**PF3D7_0315800 – Zinc finger protein, putative in Plasmodium falciparum**

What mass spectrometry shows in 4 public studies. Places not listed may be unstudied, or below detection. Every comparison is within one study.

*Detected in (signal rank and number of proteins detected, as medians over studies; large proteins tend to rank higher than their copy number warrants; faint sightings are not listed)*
• gametocytes	rank 1400 of 4300 (1 study)
• cultured cells (Plasmodium falciparum with Homo sapiens)	rank 1500 of 2500 (1 study)
• cultured cells	rank 1900 of 3800 (2 studies)
• asexual blood stage (Plasmodium falciparum with Homo sapiens)	rank 2800 of 5900 (1 study)